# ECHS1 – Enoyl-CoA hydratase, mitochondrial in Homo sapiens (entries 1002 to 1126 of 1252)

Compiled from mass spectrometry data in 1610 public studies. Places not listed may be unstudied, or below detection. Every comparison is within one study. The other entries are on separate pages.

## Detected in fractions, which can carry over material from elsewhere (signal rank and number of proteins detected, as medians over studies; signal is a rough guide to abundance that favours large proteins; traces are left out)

  brain white matter, myelin | #1000 of 4600 (1 study)
  fetal cortex cerebroids, cellular CHAPS-soluble fraction | #790 of 2700 (1 study)
  AMO-1 cells, cell surface | #900 of 3300 (1 study)
  K562 cells, lysosomal insoluble fraction | #950 of 3600 (1 study)
  SK-N-AS cells, plasma membrane | #1100 of 4400 (1 study)
  nasal epithelial cells, mucus | #1000 of 4000 (1 study)
  hippocampus, RIPA buffer extract | #1100 of 4200 (1 study)
  cancer-associated fibroblasts, culture medium | #1100 of 4100 (1 study)
  pancreatic cancer cell lines, culture medium | #1100 of 4100 (1 study)
  lung cancer cell lines, culture medium | #1200 of 4100 (1 study)
  neuroblastoma xenograft, plasma membrane | #1300 of 4300 (1 study)
  naive pluripotent stem cells, chromatin | #1500 of 5600 (1 study)
  SK-N-BE(2)-C cells, plasma membrane | #1500 of 4900 (1 study)
  LS1034 cells, culture medium | #1600 of 5700 (1 study)
  iPSC-derived cardiac fibroblast matrix, decellularized extracellular matrix | #1600 of 5700 (1 study)

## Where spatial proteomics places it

  mitochondrion | U2OS cells, Flp-In 293 cells, MRC-5 cells, fibroblasts, HFFF2 cells, liver, HEK293 cells, SGBS adipocytes, THP-1 cells, iNeurons, iPSC-CMs, CFBE41o- cells, A549 cells

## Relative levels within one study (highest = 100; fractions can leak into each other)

  biliary tract cancer cell lines 100, prostate cancer cell lines 97, ovary cancer cell lines 84, endometrium cancer cell lines 78, down to thyroid cancer cells 34
  SK-BR-3 cells 100, HCC1937 cells 95, MCF7 cells 95, LCC2 cells 82, down to BT-549 cells 48
  HCC38 cells 100, MCF7 cells 82, HCC1419 cells 68, T47D cells 57, down to BT-20 cells 38
  hepatocytes 100, Kupffer cells 14, hepatic stellate cells 3, liver sinusoidal endothelial cells 1
  HT-29 cells 100, RKO cells 74, induced pluripotent stem cells 32
  embryonic stem cells 100, embryoid bodies 96, foreskin fibroblasts 52
  HL-60 cells 100, Kasumi-1 cells 94, ML-2 cells 81, MV4-11 cells 74, down to PL-21 cells 31
  Kasumi-10 cells 100, COG-LL-394h cells 76, COG-LL-355h cells 69, MHH-CALL-4 cells 69, down to HPB-ALL cells 19
  TT cells 100, KYSE-270 cells 92, SU.86.86 cells 54, COR-L24 cells 44
  AsPC-1 cells 100, Hs 766T cells 55, PL45 cells 49, MIA PaCa-2 cells 47
  foreskin fibroblasts 100, embryonic stem cells 51, 2102Ep cells 44
  Caco-2 cells membranes 100, SK-BR-3 cells membranes 33, PNT2 cells membranes 5
  fractions of trophectoderm stem cells: nanovesicles 100, whole 68, extracellular vesicles 18
  HEK293T cells 100, CAL-33 cells 98, SK-N-AS cells 97, Jurkat cells 45
  adipocytes 100, white adipose tissue 39, stromal vascular fraction 27
  RPE1 cells 100, U2OS cells 80, HEK293T cells 77, HCT116 cells 42
  HuH-1 cells 100, HepG2 cells 54, SNU-387 cells 40, PLC/PRF/5 cells 38, down to HLF cells 23
  MCF7 cells 100, NCI-H1975 cells 54, NCI-H2030 cells 43, SK-MEL-2 cells 40, down to Jurkat cells 24
  HPAC cells 100, AsPC-1 cells 87, Panc 10.05 cells 74, MIA PaCa-2 cells 74, down to SW1990 cells 34
  HuH-1 cells 100, HepG2 cells 54, PH5CM-LTb1 cells 48, PH5CH-LTm cells 46, down to HLF cells 22
  astrocytes 100, GIN8 cells 87, GIN28 cells 73, GIN31 cells 41
  astrocytes membranes 100, GIN8 cells membranes 62, GIN28 cells membranes 54, GIN31 cells membranes 33
  PANC-1 and stellate cell co-culture 100, PANC-1 cells 95, pancreatic stellate cells 44
  PANC-1 cells 100, PANC-1 and stellate cell co-culture 85, pancreatic stellate cells 32
  OVSAHO cells 100, KURAMOCHI cells 59, NIH:OVCAR-3 cells 58, CaOV3 cells 58, down to JHOC-5 cells 17
  gastric tumor tissue 100, gastric tumor tissue immune cells 42, gastric tumor stroma 28
  fractions of neural stem cells: cytosol 100, whole 87, nucleus 18
  MCF10A cells 100, MDA-MB-231 cells 40, BT-549 cells 23
  fractions of HEK293T cells: whole 100, REEP5-positive ER membrane vesicles 57, microsomes 37
  fractions of HEK293T cells: whole 100, microsomes 22, SEC61b-positive ER membrane vesicles 20
  fractions of MDA-MB-231 cells: motile vesicles 100, blebbisomes 56, large extracellular vesicles 12, small extracellular vesicles 1

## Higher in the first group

  human 1BR3-hTERT immortalized fibroblasts | 6 Gy irradiation (48 h) vs untreated, in PBRM1 knockout cells | 1.5-fold (n=2)
  chromatin fraction of human BLaER1 cells | 24 h after induction vs uninduced, both DMSO vehicle | 1.8-fold (n=3)
  human bone marrow-derived mesenchymal stromal cells expanded in culture | adipogenic differentiation (14 days) vs undifferentiated | 1.6-fold (n=5)
  10-week cortical organoids differentiated from human induced pluripotent stem cells vs human induced pluripotent stem cells (UCLiOO017-A-1 line) | cortical organoids (IDMA medium) vs undifferentiated iPSCs | 2-fold (n=3)
  10-week cortical organoids differentiated from human induced pluripotent stem cells vs human induced pluripotent stem cells (UCLiOO017-A-1 line) | cortical organoids (BrainPhys medium) vs undifferentiated iPSCs | 2.8-fold (n=3)
  normal human dermal fibroblasts cultured in vitro | conversion into adipocyte-like cells vs non-converted fibroblasts | 1.6-fold (n=6)
  human neocortex-derived neuroepithelial stem cell cultures | 30 days of differentiation vs undifferentiated stem cells | 1.7-fold (n=3)
  human neocortex-derived neuroepithelial stem cell cultures | 60 days of differentiation vs undifferentiated stem cells | 3.1-fold (n=3)
  human neocortex-derived neuroepithelial stem cell cultures | 90 days of differentiation vs undifferentiated stem cells | 3.5-fold (n=3)
  human neocortex-derived neuroepithelial stem cell cultures | 120 days of differentiation vs undifferentiated stem cells | 3-fold (n=2)
  adipocytes differentiated in culture from stromal vascular fraction cells of human subcutaneous adipose tissue | rosiglitazone vs solvent control | 11-fold (n=7)
  esophageal epithelial biopsies from adults | eosinophilic esophagitis vs healthy control | 1.7-fold (n=10)
  human EW-1 Ewing sarcoma cells with doxycycline-inducible EWSR1-FLI1 shRNA | doxycycline-induced EWSR1-FLI1 knockdown vs untreated | 1.5-fold (n=3)
  laser-microdissected epithelial cells from human fallopian tube lesions and high-grade serous carcinoma | STIL vs FOXJ1-negative epithelium | 1.9-fold (n=8)
  laser-microdissected epithelial cells from human fallopian tube lesions and high-grade serous carcinoma | p53 signature vs FOXJ1-negative epithelium | 1.6-fold (n=5)
  human HAP1 cells | USP18 knockout vs wild type, both treated with IFN | 1.8-fold (n=3)
  human HAP1 cells | IFNα2a vs untreated, in USP18 knockout | 2-fold (n=3)
  human HCC827 lung adenocarcinoma cells | gefitinib-resistant HCC827/GR vs parental HCC827 | 2.4-fold (n=3)
  human HEK293 cells | MRPS27 knockout vs wild type | 1.6-fold (n=4)
  culture medium of differentiated human HepaRG cells | 10 µM tebufenpyrad (24 h) vs DMSO solvent control | 3.4-fold (n=3)
  human induced pluripotent stem cells undergoing hepatogenic differentiation | day 12 of hepatogenic differentiation vs day 0 undifferentiated | 2.3-fold (n=4)
  human induced pluripotent stem cells undergoing hepatogenic differentiation | day 12 of HC3X differentiation vs day 0 undifferentiated | 4.9-fold (n=4)
  human induced pluripotent stem cells undergoing hepatogenic differentiation | day 20 of HC3X differentiation vs day 0 undifferentiated | 6-fold (n=4)
  human HL-60 acute myeloid leukemia cells | venetoclax-azacitidine resistant subline vs parental | 3.4-fold (n=4)
  human HMC3 microglial cells | narciclasine (24 h) vs DMSO | 1.6-fold (n=3)
  human HMC3 microglial cells | Torin2 (24 h) vs DMSO | 1.6-fold (n=3)
  human Huh7 hepatoma cells | MERS-CoV infection (24 h) vs mock | 1.3-fold (n=3)
  NP-40-insoluble fraction of human IMR90 lung fibroblasts | replicative senescent vs proliferative, both ATP-supplemented | 1.5-fold (n=4)
  proliferative early-passage human IMR90 lung fibroblasts | Inflachromene (5 days) vs untreated | 1.8-fold (n=3)
  induced hepatocytes differentiated from human iPSCs in culture vs human induced pluripotent stem cells | induced hepatocytes vs iPSCs, both control | 2.9-fold (n=5)
  human hiPSC-derived Ngn2-induced neurons vs human hiPSCs | Ngn2-induced neurons (18 days) vs hiPSCs | 1.6-fold (n=2)
  human iPSC-derived NGN2-induced glutamatergic neurons | differentiation time point 10 vs time point 1 | 1.9-fold (n=2)
  H9 human embryonic stem cells differentiating into induced neurons by NGN2 induction | day 4 vs day 0 of neuronal differentiation | 1.4-fold (n=2)
  H9 human embryonic stem cells differentiating into induced neurons by NGN2 induction | day 8 vs day 0 of neuronal differentiation | 1.5-fold (n=2)
  H9 human embryonic stem cells differentiating into induced neurons by NGN2 induction | day 10 vs day 0 of neuronal differentiation | 1.5-fold (n=2)
  H9 human embryonic stem cells differentiating into induced neurons by NGN2 induction | day 12 vs day 0 of neuronal differentiation | 1.4-fold (n=2)
  human iPSC-derived NGN2-induced glial-free excitatory neurons (igNeurons) differentiated from iPSCs | 9 days of differentiation vs undifferentiated iPSCs | 1.6-fold (n=3)
  human iPSC-derived NGN2-induced glial-free excitatory neurons (igNeurons) differentiated from iPSCs | day 40 neurons vs undifferentiated iPSCs | 2.4-fold (n=3)
  human iPSC-derived cells carrying doxycycline-inducible NGN2, cultured feeder-free | day 7 of neuronal induction vs undifferentiated iPSCs | 1.8-fold (n=3)
  human iPSC-derived cells carrying doxycycline-inducible NGN2, cultured feeder-free | day 14 of neuronal induction vs undifferentiated iPSCs | 2.3-fold (n=3)
  human iPSC-derived cardiomyocytes | day 60 vs day 5 of maturation, wild type | 4.1-fold (n=3)
  human iPSC-derived cardiomyocytes | day 60 vs day 5 of maturation, cTnC D65A mutant | 2.8-fold (n=3)
  human induced pluripotent stem cells differentiated into keratinocytes in culture | day 17 of differentiation vs day 0 | 1.7-fold (n=5)
  human KOLF2.1J iPSCs differentiated into neurons in culture | day 10 of neuronal differentiation vs undifferentiated iPSCs | 1.6-fold (n=5)
  human KOLF2.1J iPSCs differentiated into neurons in culture | day 14 of neuronal differentiation vs undifferentiated iPSCs | 1.7-fold (n=5)
  human KOLF2.1J iPSCs differentiated into neurons in culture | day 21 of neuronal differentiation vs undifferentiated iPSCs | 2-fold (n=5)
  human KOLF2.1J iPSCs differentiated into neurons in culture | day 28 of neuronal differentiation vs undifferentiated iPSCs | 1.9-fold (n=5)
  human NGN3-inducible iPSC-derived neurons (NGN3m line) differentiated in culture | day 5 vs day 0 of doxycycline-induced NGN3 differentiation | 1.8-fold (n=3)
  human NGN3-inducible iPSC-derived neurons (NGN3m line) differentiated in culture | day 5 vs day 3 of doxycycline-induced NGN3 differentiation | 1.7-fold (n=3)
  human Ff-I01 iPSCs differentiated into hepatocyte-like cells in 2D culture | day 7 of differentiation vs day 0 iPSCs | 1.7-fold (n=3)
  human Ff-I01 iPSCs differentiated into hepatocyte-like cells in 2D culture | day 9 of differentiation vs day 0 iPSCs | 1.7-fold (n=3)
  human Ff-I01 iPSCs differentiated into hepatocyte-like cells in 2D culture | day 11 of differentiation vs day 0 iPSCs | 2.4-fold (n=3)
  human Ff-I01 iPSCs differentiated into hepatocyte-like cells in 2D culture | day 13 of differentiation vs day 0 iPSCs | 4.7-fold (n=3); this study has 2 more such comparisons
  human jejunal enteroids derived from adult stem cells | basal-out suspension culture vs Matrigel culture, both in differentiation medium for 6 days | 1.6-fold (n=4)
  human jejunal enteroids derived from adult stem cells | apical-out suspension culture vs Matrigel culture, both in differentiation medium for 6 days | 2.1-fold (n=4)
  human K562 cells with SNORD127 gene inactivated | PMA vs untreated, in SNORD127-inactivated cells | 1.8-fold (n=3)
  human K562 cells with SNORD98 gene inactivated | PMA vs untreated, in SNORD98-inactivated cells | 1.6-fold (n=4)
  human K562 cells with SNORD91A gene inactivated | PMA vs untreated, in SNORD91A-inactivated cells | 1.5-fold (n=4)
  human K562 chronic myeloid leukemia cells and their imatinib-resistant derivative ImR | imatinib-resistant ImR vs parental K562, both drug-free | 1.9-fold (n=4)
  immortalized human KM155C25 skeletal muscle satellite cells | differentiation day 2 (48 h) vs proliferating myoblasts (day -1) | 1.3-fold (n=3)
  immortalized human KM155C25 skeletal muscle satellite cells | differentiation day 3 (72 h) vs proliferating myoblasts (day -1) | 1.5-fold (n=3)
  immortalized human KM155C25 skeletal muscle satellite cells | differentiation day 4 (96 h) vs proliferating myoblasts (day -1) | 1.6-fold (n=3)
  fresh-frozen tumour tissue from patients with liver or bile duct cancers | hepatocellular carcinoma vs intrahepatic cholangiocarcinoma on normal liver | 4.5-fold (n=6)
  human LNCaP prostate cancer cells vs human RWPE-1 benign prostate epithelial cells | LNCaP prostate cancer cells vs benign RWPE-1 cells, both in MEM | 1.8-fold (n=3)
  human LNCaP cells | compound T (48 h) vs DMSO | 1.7-fold (n=3)
  human LUHMES cells differentiated towards neurons in culture | day 15 of differentiation vs day 0, wild type | 1.6-fold (n=3)
  human MDA-MB-231 breast cancer cells | palbociclib (7 days) vs DMSO, in serum-containing medium | 2-fold (n=2)
  human MDA-MB-231 breast cancer cells | palbociclib (7 days) vs DMSO, serum-free medium for the last 24 h | 2-fold (n=3)
  serum-free culture medium of human MDA-MB-231 breast cancer cells | palbociclib (7 days) vs DMSO | 1.7-fold (n=3)
  human MHH-ES-1 Ewing sarcoma cells with doxycycline-inducible EWSR1-FLI1 shRNA | doxycycline-induced EWSR1-FLI1 knockdown vs untreated | 2.1-fold (n=3)
  human MM.1S multiple myeloma cells | E14 (1 µM, 18 h) vs DMSO | 2.1-fold (n=4)
  human MOLM-14 acute myeloid leukemia cells | 100 nM crenolanib vs DMSO control | 1.3-fold (n=3)
  human MOLM-14 acute myeloid leukemia cells | crenolanib plus HPI-1 combination vs DMSO control | 1.3-fold (n=3)
  primary human myotubes differentiated in culture from skeletal muscle myoblasts in serum-free medium | IGF1 supplementation vs none, day 10 of differentiation | 1.5-fold (n=4)
  primary human myotubes differentiated in culture from skeletal muscle myoblasts in serum-free medium | day 10 vs day 1 of differentiation, without IGF1 | 1.5-fold (n=4)
  primary human myotubes differentiated in culture from skeletal muscle myoblasts in serum-free medium | day 10 vs day 1 of differentiation, with IGF1 | 2.5-fold (n=4)
  human OMM2.5 uveal melanoma cells expressing Cas9 with a doxycycline-inducible CDS2 sgRNA | doxycycline-induced CDS2 knockout vs DMSO vehicle | 1.3-fold (n=3)
  pancreatic cells differentiated in vitro from human embryonic stem cell line HUES8 | day 59 duct-like organoids vs day 13 pancreatic progenitors | 1.4-fold (n=3)